**NCU08023, Cytohesin-2 in Neurospora crassa**

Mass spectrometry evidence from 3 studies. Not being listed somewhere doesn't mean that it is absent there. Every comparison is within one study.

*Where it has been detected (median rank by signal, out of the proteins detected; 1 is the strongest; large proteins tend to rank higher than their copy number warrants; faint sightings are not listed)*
mycelium	#1300 of 3600 (1 study)
cultured cells	#1900 of 3200 (2 studies, 1800 to 2000)
conidia	#2200 of 3600 (1 study)